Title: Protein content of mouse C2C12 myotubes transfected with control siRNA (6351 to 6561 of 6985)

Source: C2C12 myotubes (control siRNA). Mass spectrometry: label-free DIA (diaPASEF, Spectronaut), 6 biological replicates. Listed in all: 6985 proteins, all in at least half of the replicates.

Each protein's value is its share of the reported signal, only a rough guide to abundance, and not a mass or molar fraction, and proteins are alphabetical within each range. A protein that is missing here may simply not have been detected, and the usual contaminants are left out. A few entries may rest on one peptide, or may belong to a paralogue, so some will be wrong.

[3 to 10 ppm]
- 2410002F23Rik – RIKEN cDNA 2410002F23 gene [A0A087WSJ7]
- 5031439G07Rik – Uncharacterized protein KIAA0930 homolog [Q3UE31]
- Abcc4 – ATP-binding cassette sub-family C member 4 [E9Q236]
- Adamts5 – A disintegrin and metalloproteinase with thrombospondin motifs 5 [Q9R001]
- Adgrg1 – Adhesion G-protein coupled receptor G1 [Q8K209]
- Ago3 – Protein argonaute-3 [Q8CJF9]
- Akap10 – A-kinase anchor protein 10, mitochondrial [O88845]
- Ambra1 – Activating molecule in BECN1-regulated autophagy protein 1 [A2AH22]
- Angptl4 – Angiopoietin-related protein 4 [Q9Z1P8]
- Ankib1 – Ankyrin repeat and IBR domain-containing protein 1 [Q6ZPS6]
- Ankrd52 – Serine/threonine-protein phosphatase 6 regulatory ankyrin repeat subunit C [Q8BTI7]
- Arhgap28 – Rho GTPase-activating protein 28 [Q8BN58]
- Arhgef10 – Rho guanine nucleotide exchange factor 10 [Q8C033]
- Ark2n – Protein ARK2N [Q8BH50]
- Asb6 – Ankyrin repeat and SOCS box protein 6 [Q91ZU1]
- Atg14 – Beclin 1-associated autophagy-related key regulator [Q8CDJ3]
- Atp1b2 – Sodium/potassium-transporting ATPase subunit beta-2 [P14231]
- B4galnt1 – Beta-1,4 N-acetylgalactosaminyltransferase 1 [Q09200]
- Baz2a – Bromodomain adjacent to zinc finger domain protein 2A [Q91YE5]
- BC004004 – Bombesin receptor-activated protein C6orf89 homolog [Q99KU6]
- Bclaf3 – BCLAF1 and THRAP3 family member 3 [A2AG58]
- Bin3 – Bridging integrator 3 [Q9JI08]
- Btbd9 – BTB/POZ domain-containing protein 9 [Q8C726]
- C1qtnf6 – Complement C1q tumor necrosis factor-related protein 6 [Q6IR41]
- C1rb/C1ra – Complement C1r-B subcomponent [Q8CFG9]
- Caap1 – Caspase activity and apoptosis inhibitor 1 [Q8VDY9]
- Cacnb3 – Voltage-dependent L-type calcium channel subunit beta-3 [P54285]
- Camsap2 – Calmodulin-regulated spectrin-associated protein 2 [Q8C1B1]
- Casp6 – Caspase-6 [O08738]
- Ccdc28b – Coiled-coil domain-containing protein 28B [Q8CEG5]
- Ccdc88a – Girdin [Q5SNZ0]
- Cd302 – CD302 antigen [Q9DCG2]
- Cdk8 – Cyclin-dependent kinase 8 [Q8R3L8]
- Cenpb – Major centromere autoantigen B [P27790]
- Cep170b – Centrosomal protein of 170 kDa protein B [Q80U49]
- Cep55 – Centrosomal protein of 55 kDa [Q8BT07]
- Cep97 – Centrosomal protein of 97 kDa [Q9CZ62]
- Chd2 – Chromodomain-helicase-DNA-binding protein 2 [E9PZM4]
- Clmn – Calmin [Q8C5W0]
- Col5a3 – Collagen type V alpha 3 chain [Q9JLI2]
- Cry2 – Cryptochrome-2 [Q9R194]
- Cyp1b1 – Cytochrome P450 1B1 [Q64429]
- Dct – L-dopachrome tautomerase [P29812]
- Dennd4c – DENN domain-containing protein 4C [A6H8H2]
- Dgkz – Diacylglycerol kinase zeta [Q80UP3]
- Dhx32 – Putative pre-mRNA-splicing factor ATP-dependent RNA helicase DHX32 [Q8BZS9]
- Dmxl2 – DmX-like protein 2 [Q8BPN8]
- Dnmbp – Dynamin-binding protein [Q6TXD4]
- Drosha – Ribonuclease 3 [Q5HZJ0]
- Dtx2 – Probable E3 ubiquitin-protein ligase DTX2 [Q8R3P2]
- Dusp22 – Dual specificity protein phosphatase 22 [Q99N11]
- Dyrk2 – Dual specificity tyrosine-phosphorylation-regulated kinase 2 [Q5U4C9]
- Enpp3 – Ectonucleotide pyrophosphatase/phosphodiesterase family member 3 [Q6DYE8]
- ENSEMBL:ENSBTAP00000031900 – taurus) 121 kDa protein
- Ep400 – E1A-binding protein p400 [Q8CHI8]
- Epc1 – Enhancer of polycomb homolog 1 [Q8C9X6]
- Ephb4 – Ephrin type-B receptor 4 [P54761]
- Fbxo3 – F-box only protein 3 [Q9DC63]
- Fbxo45 – F-box/SPRY domain-containing protein 1 [Q8K3B1]
- Fundc1 – FUN14 domain-containing protein 1 [Q9DB70]
- Ggt7 – Glutathione hydrolase 7 [Q99JP7]
- Glt28d2 – Glycosyltransferase 28 domain-containing 2 [Q8BML3]
- Golm1 – Golgi membrane protein 1 [Q91XA2]
- Gpatch1 – G patch domain-containing protein 1 [Q9DBM1]
- Gpatch8 – G patch domain-containing protein 8 [A2A6A1]
- Gpr180 – Integral membrane protein GPR180 [Q8BPS4]
- Gtf2a1 – Transcription initiation factor IIA subunit 1 [Q99PM3]
- Gxylt1 – Glucoside xylosyltransferase 1 [Q3UHH8]
- H2bc14/H2bc18 – Histone H2B type 1-M [P10854]
- Hdac6 – Protein deacetylase HDAC6 [Q9Z2V5]
- Hivep2 – Transcription factor HIVEP2 [Q3UHF7]
- Hmg20b – SWI/SNF-related matrix-associated actin-dependent regulator of chromatin subfamily E member 1-related [Q9Z104]
- Hmgcr – 3-hydroxy-3-methylglutaryl-coenzyme A reductase [Q01237]
- Ift25 – Intraflagellar transport protein 25 homolog [Q9D6H2]
- Ino80 – Chromatin-remodeling ATPase INO80 [Q6ZPV2]
- Ino80e – INO80 complex subunit E [A0A0U1RQ91]
- Inpp5a – Inositol polyphosphate-5-phosphatase A [Q7TNC9]
- Itfg2 – KICSTOR complex protein ITFG2 [Q91WI7]
- Kif26b – Kinesin-like protein KIF26B [Q7TNC6]
- Kif4 – Chromosome-associated kinesin KIF4 [P33174]
- Klhl26 – Kelch-like protein 26 [Q8BGY4]
- Leprotl1 – Leptin receptor overlapping transcript-like 1 [Q9CQ74]
- Lnx2 – Ligand of Numb protein X 2 [Q91XL2]
- Loxl3 – Lysyl oxidase homolog 3 [Q9Z175]
- Lrif1 – Ligand-dependent nuclear receptor-interacting factor 1 [Q8CDD9]
- Ly96 – Lymphocyte antigen 96 [Q9JHF9]
- Lyrm9 – LYR motif-containing protein 9 [Q3UN90]
- Lztr1 – Leucine-zipper-like transcriptional regulator 1 [Q9CQ33]
- Mapk1ip1l – MAPK-interacting and spindle-stabilizing protein-like [Q8BH93]
- Mcam – Cell surface glycoprotein MUC18 [Q8R2Y2]
- Mea1 – Male-enhanced antigen 1 [Q64327]
- Med20 – Mediator of RNA polymerase II transcription subunit 20 [Q9R0X0]
- Med31 – Mediator of RNA polymerase II transcription subunit 31 [Q9CXU1]
- Men1 – Menin [O88559]
- Mettl3 – N(6)-adenosine-methyltransferase catalytic subunit METTL3 [Q8C3P7]
- Mrtfb – Myocardin-related transcription factor B [P59759]
- Nbea – Neurobeachin [Q9EPN1]
- Ncapd3 – Condensin-2 complex subunit D3 [Q6ZQK0]
- Nefm – Neurofilament medium polypeptide [P08553]
- Nfrkb – Nuclear factor related to kappa-B-binding protein [Q6PIJ4]
- Nhsl1 – NHS-like protein 1 [A0A140LIZ7]
- Nktr – NK-tumor recognition protein [P30415]
- Nol12 – Nucleolar protein 12 [Q8BG17]
- Nom1 – Nucleolar MIF4G domain-containing protein 1 [Q3UFM5]
- Notch1 – Neurogenic locus notch homolog protein 1 [Q01705]
- Notch3 – Neurogenic locus notch homolog protein 3 [Q61982]
- Npdc1 – Neural proliferation differentiation and control protein 1 [Q64322]
- Nsg1 – Neuronal vesicle trafficking-associated protein 1 [Q62092]
- Nudt4 – Diphosphoinositol polyphosphate phosphohydrolase 2 [Q8R2U6]
- Optn – Optineurin [Q8K3K8]
- Orc4 – Origin recognition complex subunit 4 [O88708]
- Osmr – Oncostatin-M-specific receptor subunit beta [O70458]
- Pacs1 – Phosphofurin acidic cluster sorting protein 1 [Q8K212]
- Pbx1 – Pre-B-cell leukemia transcription factor 1 [P41778]
- Pcdhb17 – Protocadherin beta 17 [Q91VD8]
- Pcgf6 – Polycomb group RING finger protein 6 [Q99NA9]
- Pex26 – Peroxisome assembly protein 26 [Q8BGI5]
- Pgap3 – GPI-specific phospholipase A2-like PGAP3 [A2A559]
- Pgk2 – Phosphoglycerate kinase 2 [P09041]
- Phc3 – Polyhomeotic-like protein 3 [Q8CHP6]
- Phf20l1 – PHD finger protein 20-like protein 1 [Q8CCJ9]
- Phf6 – PHD finger protein 6 [Q9D4J7]
- Pigq – Phosphatidylinositol N-acetylglucosaminyltransferase subunit Q [Q9QYT7]
- Pik3ca – Phosphatidylinositol 4,5-bisphosphate 3-kinase catalytic subunit alpha isoform [P42337]
- Pik3r1 – Phosphatidylinositol 3-kinase regulatory subunit alpha [P26450]
- Pithd1 – PITH domain-containing protein 1 [Q8BWR2]
- Plau – Urokinase-type plasminogen activator [P06869]
- Pld1 – Phospholipase D1 [Q9Z280]
- Plekha1 – Pleckstrin homology domain-containing family A member 1 [Q8BUL6]
- Pomgnt2 – Protein O-linked-mannose beta-1,4-N-acetylglucosaminyltransferase 2 [Q8BW41]
- Pomp – Proteasome maturation protein [Q9CQT5]
- Ppcs – Phosphopantothenate--cysteine ligase [Q8VDG5]
- Ppp2r3a – 3222402P14Rik protein [B2RXC8]
- Prkaa2 – 5'-AMP-activated protein kinase catalytic subunit alpha-2 [Q8BRK8]
- Ptgds – Prostaglandin-H2 D-isomerase [O09114]
- Ptgs2 – Prostaglandin G/H synthase 2 [Q05769]
- Ptp4a1 – Protein tyrosine phosphatase type IVA 1 [Q63739]
- Pwwp3b – PWWP domain-containing DNA repair factor 3B [Q4VA55]
- R3hcc1 – R3H and coiled-coil domain-containing protein 1 [Q8BSI6]
- Rassf7 – Ras association domain-containing protein 7 [Q9DD19]
- Rif1 – Telomere-associated protein RIF1 [Q6PR54]
- Ripk1 – Receptor-interacting serine/threonine-protein kinase 1 [Q60855]
- Rnaseh2b – Ribonuclease H2 subunit B [Q80ZV0]
- Rnf25 – E3 ubiquitin-protein ligase RNF25 [Q9QZR0]
- Rngtt – mRNA-capping enzyme [O55236]
- Ropn1l – Ropporin-1-like protein [Q9EQ00]
- rp9 – Retinitis pigmentosa 9 protein homolog [P97762]
- Rpe – Ribulose-phosphate 3-epimerase [Q8VEE0]
- Rxrb – Retinoic acid receptor RXR-beta [P28704]
- Sac3d1 – SAC3 domain-containing protein 1 [A6H687]
- Sav1 – Protein salvador homolog 1 [Q8VEB2]
- Secisbp2 – Selenocysteine insertion sequence-binding protein 2 [Q3U1C4]
- Selenoo – Protein adenylyltransferase SelO, mitochondrial [Q9DBC0]
- Sema4d – Semaphorin-4D [O09126]
- Serpinb7 – Serpin B7 [Q9D695]
- Sh3bp1 – SH3 domain-binding protein 1 [P55194]
- Shcbp1 – SHC SH2 domain-binding protein 1 [Q9Z179]
- Sirpa – Tyrosine-protein phosphatase non-receptor type substrate 1 [P97797]
- Slc22a23 – Solute carrier family 22 member 23 [Q3UHH2]
- Slc25a15 – Mitochondrial ornithine transporter 1 [Q9WVD5]
- Slc30a1 – Proton-coupled zinc antiporter SLC30A1 [Q60738]
- Slit2 – Slit homolog 2 protein [A0A140T8T2]
- Smg6 – Telomerase-binding protein EST1A [P61406]
- Snx11 – Sorting nexin-11 [Q91WL6]
- Spin1 – Spindlin-1 [Q61142]
- Spryd7 – SPRY domain-containing protein 7 [Q3TFQ1]
- Srgap3 – SLIT-ROBO Rho GTPase-activating protein 3 [F8VPQ4]
- Ss18l1 – Calcium-responsive transactivator [Q8BW22]
- Steap2 – Metalloreductase STEAP2 [Q8BWB6]
- Stk39 – STE20/SPS1-related proline-alanine-rich protein kinase [Q9Z1W9]
- Stoml1 – Stomatin-like protein 1 [Q8CI66]
- Ston1 – Stonin-1 [Q8CDJ8]
- Surf6 – Surfeit locus protein 6 [P70279]
- Taf6l – TAF6-like RNA polymerase II p300/CBP-associated factor-associated factor 65 kDa subunit 6L [Q8R2K4]
- Tceal5 – Transcription elongation factor A protein-like 5 [Q8CCT4]
- Terf2 – Telomeric repeat-binding factor 2 [O35144]
- Tgfb1 – Transforming growth factor beta-1 proprotein [P04202]
- Tgfbrap1 – Transforming growth factor-beta receptor-associated protein 1 [Q3UR70]
- Tnfaip3 – Tumor necrosis factor alpha-induced protein 3 [Q60769]
- Tnfaip8 – Tumor necrosis factor alpha-induced protein 8 [Q921Z5]
- Top3a – DNA topoisomerase 3-alpha [O70157]
- Tp53inp2 – Tumor protein p53-inducible nuclear protein 2 [Q8CFU8]
- Trappc5 – Trafficking protein particle complex subunit 5 [Q9CQA1]
- Trip13 – Pachytene checkpoint protein 2 homolog [Q3UA06]
- Trpv2 – Transient receptor potential cation channel subfamily V member 2 [Q9WTR1]
- Tsku – Tsukushi [Q8CBR6]
- Ttc5 – Tetratricopeptide repeat protein 5 [Q99LG4]
- Tubal3 – Tubulin alpha chain-like 3 [Q3UX10]
- Ubash3b – Ubiquitin-associated and SH3 domain-containing protein B [Q8BGG7]
- Unk – RING finger protein unkempt homolog [Q8BL48]
- Urgcp – Up-regulator of cell proliferation [Q5NCI0]
- Usp12 – Ubiquitin carboxyl-terminal hydrolase 12 [Q9D9M2]
- Usp2 – Ubiquitin carboxyl-terminal hydrolase 2 [O88623]
- Usp38 – Ubiquitin carboxyl-terminal hydrolase 38 [Q8BW70]
- Vps37b – Vacuolar protein sorting-associated protein 37B [Q8R0J7]
- Wasf1 – Actin-binding protein WASF1 [Q8R5H6]
- Wdfy3 – WD repeat and FYVE domain-containing protein 3 [Q6VNB8]
- Wdr24 – GATOR2 complex protein WDR24 [Q8CFJ9]
- Ythdc2 – 3'-5' RNA helicase YTHDC2 [B2RR83]
- Zcrb1 – Zinc finger CCHC-type and RNA-binding motif-containing protein 1 [Q9CZ96]
- Zdhhc16 – Palmitoyltransferase ZDHHC16 [Q9ESG8]
- Zfand5 – AN1-type zinc finger protein 5 [O88878]
- Zfx – Zinc finger X-chromosomal protein [P17012]
- Zfyve26 – Zinc finger FYVE domain-containing protein 26 [Q5DU37]
- Znf330 – Zinc finger protein 330 [Q922H9]
- Znf346 – Zinc finger protein 346 [Q9R0B7]
- Znf740 – Zinc finger protein 740 [Q6NZQ6]
- Znf800 – Zinc finger protein 800 [Q0VEE6]
- Znhit6 – Box C/D snoRNA protein 1 [Q3UFB2]
- Zpr1 – Zinc finger protein ZPR1 [Q62384]
- Zscan26 – Zinc finger and SCAN domain-containing protein 26 [Q5RJ54]